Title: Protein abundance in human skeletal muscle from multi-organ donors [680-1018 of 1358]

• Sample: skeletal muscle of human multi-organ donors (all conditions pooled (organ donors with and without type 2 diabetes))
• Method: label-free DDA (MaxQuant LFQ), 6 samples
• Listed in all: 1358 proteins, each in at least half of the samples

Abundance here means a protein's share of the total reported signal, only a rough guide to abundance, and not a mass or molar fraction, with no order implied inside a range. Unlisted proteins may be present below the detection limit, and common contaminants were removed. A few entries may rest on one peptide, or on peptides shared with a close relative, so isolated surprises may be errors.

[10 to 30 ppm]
Gene name	Description
ABLIM2	Actin-binding LIM protein 2
ACP1	Low molecular weight phosphotyrosine protein phosphatase
ACTR3	Actin-related protein 3
ADAR	Double-stranded RNA-specific adenosine deaminase
ADPRS	ADP-ribosylhydrolase ARH3
AFG3L2	Mitochondrial inner membrane m-AAA protease component AFG3L2
AHSG	Alpha-2-HS-glycoprotein
AIMP1	Aminoacyl tRNA synthase complex-interacting multifunctional protein 1
AIMP2	Aminoacyl tRNA synthase complex-interacting multifunctional protein 2
ALDH3A2	Aldehyde dehydrogenase family 3 member A2
ALDH5A1	Succinate-semialdehyde dehydrogenase, mitochondrial
ALDH6A1	Methylmalonate-semialdehyde/malonate-semialdehyde dehydrogenase [acylating], mitochondrial
ANXA3	Annexin A3
APEH	Acylamino-acid-releasing enzyme
APEX1	DNA repair nuclease/redox regulator APEX1
APOH	Beta-2-glycoprotein 1
APOOL	MICOS complex subunit MIC27
ARL6IP5	PRA1 family protein 3
ARPC1A	Actin related protein 2/3 complex subunit 1A
ASS1	Argininosuccinate synthase
ATOX1	Copper transport protein ATOX1
ATP1B1	Sodium/potassium-transporting ATPase subunit beta-1
ATP5F1D	ATP synthase F(1) complex subunit delta, mitochondrial
ATP5ME	ATP synthase F(0) complex subunit e, mitochondrial
B2M	Beta-2-microglobulin
BCL2L13	Bcl-2-like protein 13
BGN	Biglycan
C11orf54	Ester hydrolase C11orf54
CACNA1S	Voltage-dependent L-type calcium channel subunit alpha-1S
CAMK2G	Calcium/calmodulin-dependent protein kinase type II subunit gamma
CAP1	Adenylyl cyclase-associated protein 1
CAPN2	Calpain-2 catalytic subunit
CARS1	Cysteine--tRNA ligase, cytoplasmic
CAST	Calpastatin
CAVIN2	Caveolae-associated protein 2
CCAR2	Cell cycle and apoptosis regulator protein 2
CD2AP	CD2-associated protein
CD36	Platelet glycoprotein 4
CD59	CD59 glycoprotein
CHP1	Calcineurin B homologous protein 1
CLIC5	Chloride intracellular channel protein 5
CLU	Clusterin
CMPK1	UMP-CMP kinase
CMYA5	Cardiomyopathy-associated protein 5
CNBP	CCHC-type zinc finger nucleic acid binding protein
COL15A1	Collagen alpha-1(XV) chain
COL4A1/COL4A5	Collagen alpha-1(IV) chain
COPG1	Coatomer subunit gamma-1
COPS2	COP9 signalosome complex subunit 2
COPS4	COP9 signalosome complex subunit 4
COPS5	COP9 signalosome complex subunit 5
COX6A2	Cytochrome c oxidase subunit 6A2, mitochondrial
CP	Ceruloplasmin
CPT1B	Carnitine O-palmitoyltransferase 1, muscle isoform
CRIP1	Cysteine-rich protein 1
CRKL	Crk-like protein
CSRP1	Cysteine and glycine-rich protein 1
CTNNA1	Catenin alpha-1
CTSD	Cathepsin D
CTSG	Cathepsin G
CUL5	Cullin-5
CUTA	Protein CutA
CZIB	CXXC motif containing zinc binding protein
DBNL	Drebrin-like protein
DDAH1	N(G),N(G)-dimethylarginine dimethylaminohydrolase 1
DDI2	Protein DDI1 homolog 2
DDX17	Probable ATP-dependent RNA helicase DDX17
DDX39B/DDX39A	Spliceosome RNA helicase DDX39B
DHRS7B	Dehydrogenase/reductase SDR family member 7B
DHX9	ATP-dependent RNA helicase A
DNAJA2	DnaJ homolog subfamily A member 2
DNAJB4	DnaJ homolog subfamily B member 4
DNM1L	Dynamin-1-like protein
DNPEP	Aspartyl aminopeptidase
DTNA	Dystrobrevin alpha
DYNC1LI1	Cytoplasmic dynein 1 light intermediate chain 1
DYNLL2	Dynein light chain 2, cytoplasmic
ECI2	Enoyl-CoA delta isomerase 2
ECPAS	Proteasome adapter and scaffold protein ECM29
EDF1	Endothelial differentiation-related factor 1
EEA1	Early endosome antigen 1
EEF1B2	Elongation factor 1-beta
EHD1	EH domain-containing protein 1
EHD4	EH domain-containing protein 4
EIF2S3/EIF2S3B	Eukaryotic translation initiation factor 2 subunit 3
EIF3C/EIF3CL	Eukaryotic translation initiation factor 3 subunit C
EIF3L	Eukaryotic translation initiation factor 3 subunit L
EIF4E	Eukaryotic translation initiation factor 4E
EIF5	Eukaryotic translation initiation factor 5
ELOB	Elongin-B
EMD	Emerin
EML1	Echinoderm microtubule-associated protein-like 1
EML4	Echinoderm microtubule-associated protein-like 4
ENO2	Gamma-enolase
EPRS1	Bifunctional glutamate/proline--tRNA ligase
ERLIN2	Erlin-2
ESYT1	Extended synaptotagmin-1
F13A1	Coagulation factor XIII A chain
FAM162A	Protein FAM162A
FARSB	Phenylalanine--tRNA ligase beta subunit
FBL	rRNA 2'-O-methyltransferase fibrillarin
FECH	Ferrochelatase, mitochondrial
FERMT2	Fermitin family homolog 2
FLOT2	Flotillin-2
FN3K	Fructosamine-3-kinase
FUNDC2	FUN14 domain-containing protein 2
FXR1	RNA-binding protein FXR1
G3BP1	Ras GTPase-activating protein-binding protein 1
GART	Trifunctional purine biosynthetic protein adenosine-3
GIGYF2	GRB10-interacting GYF protein 2
GLUD1/GLUD2	Glutamate dehydrogenase 1, mitochondrial
GMPPA	Mannose-1-phosphate guanylyltransferase regulatory subunit alpha
GNB2/GNB4	Guanine nucleotide-binding protein G(I)/G(S)/G(T) subunit beta-2
GPD2	Glycerol-3-phosphate dehydrogenase, mitochondrial
GPT	Alanine aminotransferase 1
GPX1	Glutathione peroxidase 1
GPX4	Phospholipid hydroperoxide glutathione peroxidase GPX4
GSTK1	Glutathione S-transferase kappa 1
H2AC14/H2AC12/H2AJ/…	Histone H2A type 1-J
HDHD2	Haloacid dehalogenase-like hydrolase domain-containing protein 2
HDLBP	Vigilin
HINT2	Adenosine 5'-monophosphoramidase HINT2
HLA-A	HLA class I histocompatibility antigen, A alpha chain
HMGB2	High mobility group protein B2
HNRNPA0	Heterogeneous nuclear ribonucleoprotein A0
HNRNPA3	Heterogeneous nuclear ribonucleoprotein A3
HNRNPAB	Heterogeneous nuclear ribonucleoprotein A/B
HNRNPC	Heterogeneous nuclear ribonucleoproteins C1/C2
HNRNPL	Heterogeneous nuclear ribonucleoprotein L
HNRNPR	Heterogeneous nuclear ribonucleoprotein R
HPX	Hemopexin
HSD17B10	3-hydroxyacyl-CoA dehydrogenase type-2
IARS2	Isoleucine--tRNA ligase, mitochondrial
IDH3B	Isocitrate dehydrogenase [NAD] subunit beta, mitochondrial
IMPA1	Inositol monophosphatase 1
IMPDH2	Inosine-5'-monophosphate dehydrogenase 2
IPO7	Importin-7
IVD	Isovaleryl-CoA dehydrogenase, mitochondrial
KPNA3	Importin subunit alpha-4
KTN1	Kinectin
LACTB	Serine beta-lactamase-like protein LACTB, mitochondrial
LAMC1	Laminin subunit gamma-1
LCP1	Plastin-2
LGALS3	Galectin-3
LIMA1	LIM domain and actin-binding protein 1
LMAN1	Protein ERGIC-53
LMOD3	Leiomodin-3
LRG1	Leucine-rich alpha-2-glycoprotein
LRPAP1	Alpha-2-macroglobulin receptor-associated protein
LYPLA1	Acyl-protein thioesterase 1
MAP2	Microtubule-associated protein 2
MAP2K1	Dual specificity mitogen-activated protein kinase kinase 1
MAP2K2	Dual specificity mitogen-activated protein kinase kinase 2
MAP3K20	Mitogen-activated protein kinase kinase kinase 20
MAP7	Ensconsin
MAPRE2	Microtubule-associated protein RP/EB family member 2
MAT2A	S-adenosylmethionine synthase isoform type-2
MATR3	Matrin-3
METAP2	Methionine aminopeptidase 2
MPST	3-mercaptopyruvate sulfurtransferase
MSN	Moesin
MTCH2	Mitochondrial carrier homolog 2
MTX2	Metaxin-2
MYH11	Myosin-11
MYH14	Myosin-14
MYLK	Myosin light chain kinase, smooth muscle
MYO18A	Unconventional myosin-XVIIIa
NAXE	NAD(P)H-hydrate epimerase
NCL	Nucleolin
NDUFA2	NADH dehydrogenase [ubiquinone] 1 alpha subcomplex subunit 2
NDUFA7	NADH dehydrogenase [ubiquinone] 1 alpha subcomplex subunit 7
NDUFAB1	Acyl carrier protein, mitochondrial
NDUFB1	NADH dehydrogenase [ubiquinone] 1 beta subcomplex subunit 1
NDUFB11	NADH dehydrogenase [ubiquinone] 1 beta subcomplex subunit 11, mitochondrial
NDUFB4	NADH dehydrogenase [ubiquinone] 1 beta subcomplex subunit 4
NDUFB9	NADH dehydrogenase [ubiquinone] 1 beta subcomplex subunit 9
NDUFS8	NADH dehydrogenase [ubiquinone] iron-sulfur protein 8, mitochondrial
NDUFV2	NADH dehydrogenase [ubiquinone] flavoprotein 2, mitochondrial
NES	Nestin
NIPSNAP3A	Protein NipSnap homolog 3A
NME1	Nucleoside diphosphate kinase A
NNMT	Nicotinamide N-methyltransferase
NOL3	Nucleolar protein 3
NPLOC4	Nuclear protein localization protein 4 homolog
NQO2	Ribosyldihydronicotinamide dehydrogenase [quinone]
NSF	Vesicle-fusing ATPase
NT5C1A	Cytosolic 5'-nucleotidase 1A
NUP93	Nuclear pore complex protein Nup93
OCIAD1	OCIA domain-containing protein 1
PA2G4	Proliferation-associated protein 2G4
PABPC4	Polyadenylate-binding protein 4
PAFAH1B1	Platelet-activating factor acetylhydrolase IB subunit beta
PCBD1	Pterin-4-alpha-carbinolamine dehydratase
PDAP1	28 kDa heat- and acid-stable phosphoprotein
PDHX	Pyruvate dehydrogenase protein X component, mitochondrial
PDIA6	Protein disulfide-isomerase A6
PGM3	Phosphoacetylglucosamine mutase
PGM5	Phosphoglucomutase-like protein 5
PIN1	Peptidyl-prolyl cis-trans isomerase NIMA-interacting 1
PITRM1	Presequence protease, mitochondrial
PLCD4	1-phosphatidylinositol 4,5-bisphosphate phosphodiesterase delta-4
PLG	Plasminogen
PNPO	Pyridoxine-5'-phosphate oxidase
PPA1	Inorganic pyrophosphatase
PPP1R27	Protein phosphatase 1 regulatory subunit 27
PPP1R3A	Protein phosphatase 1 regulatory subunit 3A
PPP2CB	Serine/threonine-protein phosphatase 2A catalytic subunit beta isoform
PPP2R2A/PPP2R2D	Serine/threonine-protein phosphatase 2A 55 kDa regulatory subunit B alpha isoform
PPP3CA	Protein phosphatase 3 catalytic subunit alpha
PPP3R1	Calcineurin subunit B type 1
PPP5C	Serine/threonine-protein phosphatase 5
PRDX4	Peroxiredoxin-4
PRKCSH	Glucosidase 2 subunit beta
PRKRA	Interferon-inducible double-stranded RNA-dependent protein kinase activator A
PROB1	Proline-rich basic protein 1
PRR33	Proline-rich protein 33
PRTN3	Myeloblastin
PSIP1	PC4 and SFRS1-interacting protein
PSMA2	Proteasome subunit alpha type-2
PSMB4	Proteasome subunit beta type-4
PSMB6	Proteasome subunit beta type-6
PSMC2	26S proteasome regulatory subunit 7
PSMC3	26S proteasome regulatory subunit 6A
PSMC4	26S proteasome regulatory subunit 6B
PSMC5	26S proteasome regulatory subunit 8
PSMC6	26S proteasome regulatory subunit 10B
PSMD1	26S proteasome non-ATPase regulatory subunit 1
PSMD10	26S proteasome non-ATPase regulatory subunit 10
PSMD12	26S proteasome non-ATPase regulatory subunit 12
PSMD3	26S proteasome non-ATPase regulatory subunit 3
PSMD4	26S proteasome non-ATPase regulatory subunit 4
PSME2	Proteasome activator complex subunit 2
PTGES2	Prostaglandin E synthase 2
PTGR2	Prostaglandin reductase 2
PURA	Transcriptional activator protein Pur-alpha
QARS1	Glutamine--tRNA ligase
RAB14	Ras-related protein Rab-14
RAB1B	Ras-related protein Rab-1B
RAB5B	Ras-related protein Rab-5B
RAB5C	Ras-related protein Rab-5C
RAB7A	Ras-related protein Rab-7a
RAC1/RAC3	Ras-related C3 botulinum toxin substrate 1
RACK1	Small ribosomal subunit protein RACK1
RAD23A	UV excision repair protein RAD23 homolog A
RAP1A	Ras-related protein Rap-1A
RBMX	RNA-binding motif protein, X chromosome
REEP5	Receptor expression-enhancing protein 5
RNPEP	Aminopeptidase B
RPL13	Large ribosomal subunit protein eL13
RPL15	Large ribosomal subunit protein eL15
RPL18	Large ribosomal subunit protein eL18
RPL18A	Large ribosomal subunit protein eL20
RPL19	Large ribosomal subunit protein eL19
RPL21	Large ribosomal subunit protein eL21
RPL23	Large ribosomal subunit protein uL14
RPL23A	Large ribosomal subunit protein uL23
RPL24	Large ribosomal subunit protein eL24
RPL26	Large ribosomal subunit protein uL24
RPL27	Large ribosomal subunit protein eL27
RPL27A	Large ribosomal subunit protein uL15
RPL3	Large ribosomal subunit protein uL3
RPL32	Large ribosomal subunit protein eL32
RPL3L	Ribosomal protein uL3-like
RPL4	Large ribosomal subunit protein uL4
RPL5	Large ribosomal subunit protein uL18
RPL9	Large ribosomal subunit protein uL6
RPN2	Dolichyl-diphosphooligosaccharide--protein glycosyltransferase subunit 2
RPS11	Small ribosomal subunit protein uS17
RPS13	Small ribosomal subunit protein uS15
RPS14	Small ribosomal subunit protein uS11
RPS15	Small ribosomal subunit protein uS19
RPS16	Small ribosomal subunit protein uS9
RPS17	Small ribosomal subunit protein eS17
RPS18	Small ribosomal subunit protein uS13
RPS2	Small ribosomal subunit protein uS5
RPS21	Small ribosomal subunit protein eS21
RPS3A	Small ribosomal subunit protein eS1
RPS5	Small ribosomal subunit protein uS7
RPS6KA3	Ribosomal protein S6 kinase alpha-3
RPS7	Small ribosomal subunit protein eS7
RPSA	Small ribosomal subunit protein uS2
RSU1	Ras suppressor protein 1
RTN3	Reticulon-3
SARS1	Serine--tRNA ligase, cytoplasmic
SBDS	Ribosome maturation protein SBDS
SCCPDH	Saccharopine dehydrogenase-like oxidoreductase
SCRN2	Secernin-2
SDHC	Succinate dehydrogenase cytochrome b560 subunit, mitochondrial
SEC13	Protein SEC13 homolog
SERPINC1	Antithrombin-III
SERPINH1	Serpin H1
SF3B3	Splicing factor 3B subunit 3
SGCD	Delta-sarcoglycan
SH3BGRL	Adapter SH3BGRL
SLIRP	SRA stem-loop-interacting RNA-binding protein, mitochondrial
SNRNP200	U5 small nuclear ribonucleoprotein 200 kDa helicase
SNTB1	Beta-1-syntrophin
SORBS1	Sorbin and SH3 domain-containing protein 1
SPEG	Striated muscle preferentially expressed protein kinase
SPR	Sepiapterin reductase
SRI	Sorcin
SRP9	Signal recognition particle 9 kDa protein
SRSF1	Serine/arginine-rich splicing factor 1
SRSF3	Serine/arginine-rich splicing factor 3
STIM1	Stromal interaction molecule 1
STX4	Syntaxin-4
SYNE2	Nesprin-2
TAGLN2	Transgelin-2
TCP1	T-complex protein 1 subunit alpha
TECR	Very-long-chain enoyl-CoA reductase
TGM2	Protein-glutamine gamma-glutamyltransferase 2
TLN2	Talin-2
TMEM38A	Trimeric intracellular cation channel type A
TMEM43	Transmembrane protein 43
TNKS1BP1	182 kDa tankyrase-1-binding protein
TNPO1	Transportin-1
TNS1	Tensin 1
TOM1	Target of Myb1 membrane trafficking protein
TPP2	Tripeptidyl-peptidase 2
TPR	Nucleoprotein TPR
TRIM54	Tripartite motif-containing protein 54
TRIP10	Cdc42-interacting protein 4
TSN	Translin
TST	Thiosulfate sulfurtransferase
TSTD1	Thiosulfate:glutathione sulfurtransferase
TUBA8	Tubulin alpha-8 chain
TXNDC17	Thioredoxin domain-containing protein 17
TXNL1	Thioredoxin-like protein 1
TXNRD1	Thioredoxin reductase 1, cytoplasmic
UBE2D2/UBE2D3	Ubiquitin-conjugating enzyme E2 D2
UBE2V2/UBE2V1	Ubiquitin-conjugating enzyme E2 variant 2
UGDH	UDP-glucose 6-dehydrogenase
UGGT1	UDP-glucose:glycoprotein glucosyltransferase 1
VARS1	Valine--tRNA ligase
VPS29	Vacuolar protein sorting-associated protein 29
VPS35	Vacuolar protein sorting-associated protein 35
VTN	Vitronectin
YWHAH	14-3-3 protein eta
ZFYVE19	Abscission/NoCut checkpoint regulator